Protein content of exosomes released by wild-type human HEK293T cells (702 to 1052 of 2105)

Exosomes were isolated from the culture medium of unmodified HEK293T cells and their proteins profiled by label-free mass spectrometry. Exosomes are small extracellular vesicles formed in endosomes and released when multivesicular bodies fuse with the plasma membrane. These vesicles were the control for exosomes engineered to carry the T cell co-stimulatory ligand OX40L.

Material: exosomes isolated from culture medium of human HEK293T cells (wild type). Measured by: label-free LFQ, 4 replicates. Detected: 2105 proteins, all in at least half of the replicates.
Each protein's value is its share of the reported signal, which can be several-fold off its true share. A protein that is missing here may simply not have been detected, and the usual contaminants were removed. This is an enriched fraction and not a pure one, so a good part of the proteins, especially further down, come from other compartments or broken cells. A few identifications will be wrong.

rank	gene name	protein	share (ppm)	found in
702	PI4K2A	Phosphatidylinositol 4-kinase type 2-alpha	140	4/4
703	SHISA2	Protein shisa-2 homolog	140	4/4
704	DLG1	Disks large homolog 1	140	4/4
705	MINK1	Misshapen-like kinase 1	140	4/4
706	DLST	Dihydrolipoyllysine-residue succinyltransferase component of 2-oxoglutarate dehydrogenase complex, mitochondrial	140	4/4
707	AIMP1	Aminoacyl tRNA synthase complex-interacting multifunctional protein 1	140	4/4
708	SDC2	Syndecan-2	140	4/4
709	LMAN1	Protein ERGIC-53	130	4/4
710	FARP1	FERM, ARHGEF and pleckstrin domain-containing protein 1	130	4/4
711	FAM171A2	Protein FAM171A2	130	4/4
712	TNC	Tenascin	130	4/4
713	TAOK1	Serine/threonine-protein kinase TAO1	130	4/4
714	NEK9	Serine/threonine-protein kinase Nek9	130	4/4
715	PPAT	Amidophosphoribosyltransferase	130	4/4
716	STK26	Serine/threonine-protein kinase 26	130	4/4
717	NDFIP2	NEDD4 family-interacting protein 2	130	4/4
718	HSPA4L	Heat shock 70 kDa protein 4L	130	4/4
719	CSDE1	Cold shock domain-containing protein E1	130	4/4
720	NF2	Merlin	130	4/4
721	NOP2	28S rRNA (cytosine(4447)-C(5))-methyltransferase	130	4/4
722	DPYSL2	Dihydropyrimidinase-related protein 2	130	4/4
723	CAMK2G	Calcium/calmodulin-dependent protein kinase type II subunit gamma	130	4/4
724	RAB9A	Ras-related protein Rab-9A	130	4/4
725	PPP2R2A	Serine/threonine-protein phosphatase 2A 55 kDa regulatory subunit B alpha isoform	130	4/4
726	CAP1	Adenylyl cyclase-associated protein 1	130	4/4
727	WNT5A	Protein Wnt-5a	130	4/4
728	SCARB1	Scavenger receptor class B member 1	130	4/4
729	TUBG1/TUBG2	Tubulin gamma-1 chain	130	4/4
730	CAPZB	F-actin-capping protein subunit beta	130	4/4
731	HMGA2	High mobility group protein HMGI-C	130	4/4
732	CD99L2	CD99 antigen-like protein 2	130	4/4
733	RAB23	Ras-related protein Rab-23	120	4/4
734	PPP1CB	Serine/threonine-protein phosphatase PP1-beta catalytic subunit	120	4/4
735	RPL38	Large ribosomal subunit protein eL38	120	4/4
736	ADAMTS3	A disintegrin and metalloproteinase with thrombospondin motifs 3	120	4/4
737	MCAM	Cell surface glycoprotein MUC18	120	4/4
738	H1-3	Histone H1.3	120	4/4
739	RP2	Protein XRP2	120	4/4
740	PRPF4	U4/U6 small nuclear ribonucleoprotein Prp4	120	4/4
741	DOCK7	Dedicator of cytokinesis protein 7	120	4/4
742	NCAPD2	Condensin complex subunit 1	120	4/4
743	TTN	Titin	120	4/4
744	ARL8B	ADP-ribosylation factor-like protein 8B	120	4/4
745	SRRT	Serrate RNA effector molecule homolog	120	4/4
746	PI4KA	Phosphatidylinositol 4-kinase alpha	120	4/4
747	AP2M1	AP-2 complex subunit mu	120	4/4
748	GPX1	Glutathione peroxidase 1	120	4/4
749	ACTR2	Actin-related protein 2	120	4/4
750	ATP2B4	Plasma membrane calcium-transporting ATPase 4	120	4/4
751	RAC3	Ras-related C3 botulinum toxin substrate 3	120	4/4
752	GFPT1	Glutamine--fructose-6-phosphate aminotransferase [isomerizing] 1	120	4/4
753	ATP6V0D1	V-type proton ATPase subunit d 1	120	4/4
754	KIAA0319L	Dyslexia-associated protein KIAA0319-like protein	120	4/4
755	COPG1	Coatomer subunit gamma-1	120	4/4
756	EPHB4	Ephrin type-B receptor 4	120	4/4
757	NDRG1	Protein NDRG1	120	4/4
758	EEF1D	Elongation factor 1-delta	120	4/4
759	SDC4	Syndecan-4	120	4/4
760	HSPB1	Heat shock protein beta-1	120	4/4
761	ZNF326	DBIRD complex subunit ZNF326	120	4/4
762	TSN	Translin	110	4/4
763	RAB21	Ras-related protein Rab-21	110	4/4
764	ARCN1	Coatomer subunit delta	110	4/4
765	HGS	Hepatocyte growth factor-regulated tyrosine kinase substrate	110	4/4
766	PKN2	Serine/threonine-protein kinase N2	110	4/4
767	WDR26	WD repeat-containing protein 26	110	4/4
768	SRSF7	Serine/arginine-rich splicing factor 7	110	4/4
769	CLCN7	H(+)/Cl(-) exchange transporter 7	110	4/4
770	DSC2	Desmocollin-2	110	4/4
771	PLEC	Plectin	110	4/4
772	SLC39A14	Metal cation symporter ZIP14	110	4/4
773	NUP93	Nuclear pore complex protein Nup93	110	4/4
774	CACNA2D1	Voltage-dependent calcium channel subunit alpha-2/delta-1	110	4/4
775	TUBGCP2	Gamma-tubulin complex component 2	110	4/4
776	CDK4	Cyclin-dependent kinase 4	110	4/4
777	HNRNPUL1	Heterogeneous nuclear ribonucleoprotein U-like protein 1	110	4/4
778	FLVCR1	Choline/ethanolamine transporter FLVCR1	110	4/4
779	ACP2	Lysosomal acid phosphatase	110	4/4
780	SLC38A1	Sodium-coupled neutral amino acid symporter 1	110	4/4
781	TMED10	Transmembrane emp24 domain-containing protein 10	110	4/4
782	SPTAN1	Spectrin alpha chain, non-erythrocytic 1	110	4/4
783	U2AF1	Splicing factor U2AF 35 kDa subunit	110	4/4
784	GLIPR2	Golgi-associated plant pathogenesis-related protein 1	110	4/4
785	RHEB	GTP-binding protein Rheb	110	4/4
786	GNAI1	Guanine nucleotide-binding protein G(i) subunit alpha-1	110	4/4
787	CBR1	Carbonyl reductase [NADPH] 1	110	4/4
788	KIRREL1	Kin of IRRE-like protein 1	110	4/4
789	GRK6	G protein-coupled receptor kinase 6	110	4/4
790	AGTRAP	Type-1 angiotensin II receptor-associated protein	110	4/4
791	MBTPS1	Membrane-bound transcription factor site-1 protease	110	4/4
792	EEF1E1	Eukaryotic translation elongation factor 1 epsilon-1	100	4/4
793	ATP1B1	Sodium/potassium-transporting ATPase subunit beta-1	100	4/4
794	PTPRA	Receptor-type tyrosine-protein phosphatase alpha	100	4/4
795	PLEKHB2	Pleckstrin homology domain-containing family B member 2	100	4/4
796	CPNE2	Copine-2	100	4/4
797	THBS1	Thrombospondin-1	100	4/4
798	KNTC1	Kinetochore-associated protein 1	100	4/4
799	B2M	Beta-2-microglobulin	100	4/4
800	UGP2	UTP--glucose-1-phosphate uridylyltransferase	100	4/4
801	CD63	CD63 antigen	100	4/4
802	HSP90B1	Endoplasmin	100	4/4
803	SKIC8	Superkiller complex protein 8	100	4/4
804	ITGA1	Integrin alpha-1	100	4/4
805	HLA-B	HLA class I histocompatibility antigen, B alpha chain	100	4/4
806	GDI1	Rab GDP dissociation inhibitor alpha	100	4/4
807	COPG2	Coatomer subunit gamma-2	100	4/4
808	SH3KBP1	SH3 domain-containing kinase-binding protein 1	100	4/4
809	FARSB	Phenylalanine--tRNA ligase beta subunit	100	4/4
810	DDX5	Probable ATP-dependent RNA helicase DDX5	100	4/4
811	HPRT1	Hypoxanthine-guanine phosphoribosyltransferase	100	4/4
812	PCBP2	Poly(rC)-binding protein 2	100	4/4
813	P3H1	Prolyl 3-hydroxylase 1	100	4/4
814	BAG5	BAG family molecular chaperone regulator 5	100	4/4
815	TSR1	Pre-rRNA-processing protein TSR1 homolog	100	4/4
816	CPE	Carboxypeptidase E	100	4/4
817	FTH1	Ferritin heavy chain	99	4/4
818	SRP68	Signal recognition particle subunit SRP68	99	4/4
819	PEF1	Peflin	99	4/4
820	POLD1	DNA polymerase delta catalytic subunit	98	4/4
821	CACYBP	Calcyclin-binding protein	98	4/4
822	CSNK2A1/CSNK2A3	Casein kinase II subunit alpha	98	4/4
823	TUBA1A	Tubulin alpha-1A chain	98	4/4
824	PABPC4	Polyadenylate-binding protein 4	97	4/4
825	RBM14	RNA-binding protein 14	97	4/4
826	DNPEP	Aspartyl aminopeptidase	97	4/4
827	MPST	3-mercaptopyruvate sulfurtransferase	97	4/4
828	ITM2B	Integral membrane protein 2B	97	4/4
829	CSNK1G3	Casein kinase I isoform gamma-3	96	4/4
830	ANXA4	Annexin A4	96	4/4
831	MTOR	Serine/threonine-protein kinase mTOR	96	4/4
832	CALU	Calumenin	95	4/4
833	ITM2C	Integral membrane protein 2C	95	4/4
834	SLC19A1	Reduced folate transporter	95	4/4
835	NCAPH	Condensin complex subunit 2	95	4/4
836	PTPRK	Receptor-type tyrosine-protein phosphatase kappa	95	4/4
837	TBCD	Tubulin-specific chaperone D	95	4/4
838	KIFBP	KIF-binding protein	94	4/4
839	LAMA3	Laminin subunit alpha-3	94	4/4
840	CADM1	Cell adhesion molecule 1	93	4/4
841	TPBG	Trophoblast glycoprotein	93	4/4
842	JAK1	Tyrosine-protein kinase JAK1	93	4/4
843	EPPK1	Epiplakin	93	4/4
844	UBA2	SUMO-activating enzyme subunit 2	93	4/4
845	NAP1L4	Nucleosome assembly protein 1-like 4	93	4/4
846	PELP1	Proline-, glutamic acid- and leucine-rich protein 1	92	4/4
847	TAGLN2	Transgelin-2	92	4/4
848	ACSL4	Long-chain-fatty-acid--CoA ligase 4	92	4/4
849	SNRNP40	U5 small nuclear ribonucleoprotein 40 kDa protein	92	4/4
850	FYN	Tyrosine-protein kinase Fyn	91	4/4
851	LAMTOR3	Ragulator complex protein LAMTOR3	91	4/4
852	UTRN	Utrophin	91	4/4
853	ROBO1	Roundabout homolog 1	91	4/4
854	EMILIN3	EMILIN-3	90	4/4
855	CYRIB	CYFIP-related Rac1 interactor B	90	4/4
856	EIF1	Eukaryotic translation initiation factor 1	90	3/4
857	EVA1B	Protein eva-1 homolog B	90	4/4
858	CA2	Carbonic anhydrase 2	90	4/4
859	G6PD	Glucose-6-phosphate 1-dehydrogenase	90	4/4
860	TOM1L1	TOM1-like protein 1	89	4/4
861	MYO1B	Unconventional myosin-Ib	89	4/4
862	FKBP1A	Peptidyl-prolyl cis-trans isomerase FKBP1A	89	4/4
863	SEC16A	Protein transport protein Sec16A	89	4/4
864	SRPK1	SRSF protein kinase 1	88	4/4
865	AGL	Glycogen debranching enzyme	88	4/4
866	TOR3A	Torsin-3A	88	4/4
867	MYBBP1A	Myb-binding protein 1A	87	4/4
868	GLO1	Lactoylglutathione lyase	87	4/4
869	SERBP1	SERPINE1 mRNA-binding protein 1	87	4/4
870	LAMTOR1	Ragulator complex protein LAMTOR1	87	4/4
871	RPS21	Small ribosomal subunit protein eS21	87	4/4
872	QARS1	Glutamine--tRNA ligase	87	4/4
873	ANO6	Anoctamin-6	87	4/4
874	GGH	Gamma-glutamyl hydrolase	87	4/4
875	PFKM	ATP-dependent 6-phosphofructokinase, muscle type	87	4/4
876	PACSIN2	Protein kinase C and casein kinase substrate in neurons protein 2	86	4/4
877	SULF2	Extracellular sulfatase Sulf-2	86	4/4
878	KLRG2	Killer cell lectin-like receptor subfamily G member 2	86	4/4
879	NARS1	Asparagine--tRNA ligase, cytoplasmic	85	4/4
880	ATG9A	Autophagy-related protein 9A	85	4/4
881	MEAK7	MTOR-associated protein MEAK7	84	4/4
882	MACROH2A2	Core histone macro-H2A.2	84	4/4
883	PLSCR3	Phospholipid scramblase 3	84	4/4
884	LANCL1	Glutathione S-transferase LANCL1	84	4/4
885	WDR82	WD repeat-containing protein 82	84	4/4
886	GOLGA7	Golgin subfamily A member 7	83	4/4
887	UPF1	Regulator of nonsense transcripts 1	83	4/4
888	ARPC3	Actin-related protein 2/3 complex subunit 3	83	4/4
889	HSPA5	Endoplasmic reticulum chaperone BiP	83	4/4
890	VAMP2	Vesicle-associated membrane protein 2	83	4/4
891	PTTG1IP	Pituitary tumor-transforming gene 1 protein-interacting protein	82	4/4
892	SNRPD1	Small nuclear ribonucleoprotein Sm D1	82	4/4
893	VCL	Vinculin	82	4/4
894	IQGAP3	Ras GTPase-activating-like protein IQGAP3	82	4/4
895	GPM6A	Neuronal membrane glycoprotein M6-a	82	4/4
896	DCTN2	Dynactin subunit 2	82	4/4
897	SUSD5	Sushi domain-containing protein 5	82	4/4
898	RECQL	ATP-dependent DNA helicase Q1	81	4/4
899	ACAT2	Acetyl-CoA acetyltransferase, cytosolic	81	4/4
900	FN3KRP	Ketosamine-3-kinase	81	4/4
901	SFPQ	Splicing factor, proline- and glutamine-rich	81	4/4
902	HS3ST3B1/HS3ST3A1	Heparan sulfate glucosamine 3-O-sulfotransferase 3B1	81	4/4
903	PRSS23	Serine protease 23	81	4/4
904	GRWD1	Glutamate-rich WD repeat-containing protein 1	81	4/4
905	GPRC5B	G-protein coupled receptor family C group 5 member B	80	4/4
906	ACTL6A	Actin-like protein 6A	80	4/4
907	ADH5	Alcohol dehydrogenase class-3	80	4/4
908	SUMO2	Small ubiquitin-related modifier 2	80	3/4
909	GRB2	Growth factor receptor-bound protein 2	79	4/4
910	THOP1	Thimet oligopeptidase	79	4/4
911	UNC45A	Protein unc-45 homolog A	79	4/4
912	TM9SF3	Transmembrane 9 superfamily member 3	79	4/4
913	VAMP8	Vesicle-associated membrane protein 8	79	4/4
914	EGFR	Epidermal growth factor receptor	79	4/4
915	SORT1	Sortilin	79	4/4
916	SRSF10	Serine/arginine-rich splicing factor 10	79	4/4
917	EML4	Echinoderm microtubule-associated protein-like 4	79	4/4
918	QSOX1	Sulfhydryl oxidase 1	79	4/4
919	PSMD8	26S proteasome non-ATPase regulatory subunit 8	78	4/4
920	ITGA7	Integrin alpha-7	78	4/4
921	STC2	Stanniocalcin-2	78	4/4
922	LAP3	Cytosol aminopeptidase	78	4/4
923	PHKB	Phosphorylase b kinase regulatory subunit beta	78	4/4
924	SEPTIN11	Septin-11	78	4/4
925	DDX20	Probable ATP-dependent RNA helicase DDX20	77	4/4
926	XAB2	Pre-mRNA-splicing factor SYF1	77	4/4
927	BRIX1	Ribosome biogenesis protein BRX1 homolog	77	4/4
928	POLR1C	DNA-directed RNA polymerases I and III subunit RPAC1	77	4/4
929	MAPK1	Mitogen-activated protein kinase 1	77	4/4
930	SERINC3	Serine incorporator 3	77	3/4
931	SARM1	NAD(+) hydrolase SARM1	76	4/4
932	PA2G4	Proliferation-associated protein 2G4	75	4/4
933	DYNLL1	Dynein light chain 1, cytoplasmic	75	4/4
934	ABI3BP	Target of Nesh-SH3	74	4/4
935	AIMP2	Aminoacyl tRNA synthase complex-interacting multifunctional protein 2	74	4/4
936	ERP44	Endoplasmic reticulum resident protein 44	74	4/4
937	TOLLIP	Toll-interacting protein	74	4/4
938	SRC	Proto-oncogene tyrosine-protein kinase Src	74	4/4
939	BYSL	Bystin	73	4/4
940	UBTD1	Ubiquitin domain-containing protein 1	73	4/4
941	PRPS2	Ribose-phosphate pyrophosphokinase 2	73	4/4
942	PTPRS	Receptor-type tyrosine-protein phosphatase S	73	4/4
943	EPHA7	Ephrin type-A receptor 7	72	4/4
944	TSPAN13	Tetraspanin-13	72	4/4
945	TSPAN2	Tetraspanin-2	72	4/4
946	SRSF1	Serine/arginine-rich splicing factor 1	72	4/4
947	AHCYL1	S-adenosylhomocysteine hydrolase-like protein 1	72	4/4
948	FAM234A	Protein FAM234A	72	4/4
949	RNF213	E3 ubiquitin-protein ligase RNF213	72	4/4
950	WARS1	Tryptophan--tRNA ligase, cytoplasmic	72	4/4
951	EIF4E	Eukaryotic translation initiation factor 4E	72	4/4
952	LLPH	Protein LLP homolog	71	4/4
953	PKP2	Plakophilin-2	71	4/4
954	EPB41L5	Band 4.1-like protein 5	71	4/4
955	STAM	Signal transducing adapter molecule 1	71	4/4
956	CAMK2D	Calcium/calmodulin-dependent protein kinase type II subunit delta	71	4/4
957	NCAM1	Neural cell adhesion molecule 1	71	4/4
958	FBL	rRNA 2'-O-methyltransferase fibrillarin	71	4/4
959	ABCF1	ATP-binding cassette sub-family F member 1	71	4/4
960	ALDOC	Fructose-bisphosphate aldolase C	71	4/4
961	RTN4	Reticulon-4	71	4/4
962	ADAMTS1	A disintegrin and metalloproteinase with thrombospondin motifs 1	70	4/4
963	PAK4	Serine/threonine-protein kinase PAK 4	70	4/4
964	CHMP3	Charged multivesicular body protein 3	70	4/4
965	SPAST	Spastin	69	4/4
966	BOLA2	BolA-like protein 2	69	3/4
967	GMDS	GDP-mannose 4,6 dehydratase	69	4/4
968	SDK2	Protein sidekick-2	69	4/4
969	GLG1	Golgi apparatus protein 1	69	4/4
970	INSR	Insulin receptor	69	4/4
971	MTA2	Metastasis-associated protein MTA2	69	4/4
972	PSAT1	Phosphoserine aminotransferase	69	4/4
973	SKIC2	Superkiller complex protein 2	69	4/4
974	MAP2K2	Dual specificity mitogen-activated protein kinase kinase 2	69	4/4
975	ULK3	Serine/threonine-protein kinase ULK3	68	4/4
976	VANGL1	Vang-like protein 1	68	4/4
977	PPA1	Inorganic pyrophosphatase	68	4/4
978	SNRPF	Small nuclear ribonucleoprotein F	68	4/4
979	CLINT1	Clathrin interactor 1	68	4/4
980	MAGED2	Melanoma-associated antigen D2	68	4/4
981	MAT2A	S-adenosylmethionine synthase isoform type-2	68	4/4
982	DIP2C	Disco interacting protein 2 homolog C	67	4/4
983	TSPAN7	Tetraspanin-7	67	4/4
984	SNTB2	Beta-2-syntrophin	67	4/4
985	ANKFY1	Rabankyrin-5	67	4/4
986	GNAQ	Guanine nucleotide-binding protein G(q) subunit alpha	67	4/4
987	HEXB	Beta-hexosaminidase subunit beta	67	4/4
988	TEX10	Testis-expressed protein 10	67	4/4
989	WDR18	WD repeat-containing protein 18	67	4/4
990	PTMA	Prothymosin alpha	67	4/4
991	LRRC57	Leucine-rich repeat-containing protein 57	66	4/4
992	FAT1	Protocadherin Fat 1	66	4/4
993	RPL22	Large ribosomal subunit protein eL22	66	4/4
994	PODXL	Podocalyxin	66	4/4
995	RAP2A	Ras-related protein Rap-2a	65	4/4
996	NUP43	Nucleoporin Nup43	65	4/4
997	EFR3A	Protein EFR3 homolog A	65	4/4
998	AQR	RNA helicase aquarius	64	4/4
999	ILK	Scaffold protein ILK	64	4/4
1000	SF3A2	Splicing factor 3A subunit 2	64	4/4
1001	RAB5A	Ras-related protein Rab-5A	64	4/4
1002	DDX19A/DDX19B	ATP-dependent RNA helicase DDX19A	64	4/4
1003	AKAP9	A-kinase anchor protein 9	63	4/4
1004	TBC1D10B	TBC1 domain family member 10B	63	4/4
1005	CACNA2D2	Voltage-dependent calcium channel subunit alpha-2/delta-2	63	4/4
1006	EIF3G	Eukaryotic translation initiation factor 3 subunit G	63	4/4
1007	CFL2	Cofilin-2	63	4/4
1008	SEPTIN9	Septin-9	62	4/4
1009	TUBB4A	Tubulin beta-4A chain	62	4/4
1010	HS6ST2	Heparan-sulfate 6-O-sulfotransferase 2	62	4/4
1011	ARPC2	Actin-related protein 2/3 complex subunit 2	62	4/4
1012	UBA6	Ubiquitin-like modifier-activating enzyme 6	62	4/4
1013	KIDINS220	Kinase D-interacting substrate of 220 kDa	62	4/4
1014	ARF4	ADP-ribosylation factor 4	62	4/4
1015	FARP2	FERM, ARHGEF and pleckstrin domain-containing protein 2	61	4/4
1016	CORO1C	Coronin-1C	61	4/4
1017	UBE2N/UBE2NL	Ubiquitin-conjugating enzyme E2 N	61	3/4
1018	SKIC3	Superkiller complex protein 3	61	4/4
1019	ISYNA1	Inositol-3-phosphate synthase 1	61	4/4
1020	AIDA	Axin interactor, dorsalization-associated protein	61	4/4
1021	UBE2M	NEDD8-conjugating enzyme Ubc12	61	4/4
1022	POLR3B	DNA-directed RNA polymerase III subunit RPC2	61	4/4
1023	CPSF7	Cleavage and polyadenylation specificity factor subunit 7	61	4/4
1024	PPP1CC	Serine/threonine-protein phosphatase PP1-gamma catalytic subunit	60	2/4
1025	PLD3	5'-3' exonuclease PLD3	60	4/4
1026	CRTAP	Cartilage-associated protein	60	4/4
1027	ARPC1A	Actin-related protein 2/3 complex subunit 1A	60	4/4
1028	LUC7L3	Luc7-like protein 3	60	4/4
1029	SLC35F6	Solute carrier family 35 member F6	60	4/4
1030	APP	Amyloid-beta precursor protein	60	4/4
1031	PLOD3	Multifunctional procollagen lysine hydroxylase and glycosyltransferase LH3	60	4/4
1032	CDK5	Cyclin-dependent kinase 5	60	4/4
1033	ACADM	Medium-chain specific acyl-CoA dehydrogenase, mitochondrial	60	4/4
1034	TP53BP1	TP53-binding protein 1	60	4/4
1035	GPHN	Gephyrin	60	4/4
1036	SF3B6	Splicing factor 3B subunit 6	60	4/4
1037	GPRIN1	G protein-regulated inducer of neurite outgrowth 1	59	4/4
1038	CANX	Calnexin	59	4/4
1039	VTI1B	Vesicle transport through interaction with t-SNAREs homolog 1B	59	4/4
1040	TSPAN33	Tetraspanin-33	59	4/4
1041	PRDX4	Peroxiredoxin-4	59	4/4
1042	CSK	Tyrosine-protein kinase CSK	59	4/4
1043	SEC13	Protein SEC13 homolog	59	4/4
1044	SRSF11	Serine/arginine-rich splicing factor 11	59	4/4
1045	GNB4	Guanine nucleotide-binding protein subunit beta-4	59	4/4
1046	LAS1L	Ribosomal biogenesis protein LAS1L	59	4/4
1047	DDAH1	N(G),N(G)-dimethylarginine dimethylaminohydrolase 1	59	4/4
1048	HAT1	Histone acetyltransferase type B catalytic subunit	59	4/4
1049	TMEM30A	Cell cycle control protein 50A	59	4/4
1050	NHSL3	NHS-like protein 3	58	4/4
1051	EEF1A2	Elongation factor 1-alpha 2	58	4/4
1052	FBN1	Fibrillin-1	58	4/4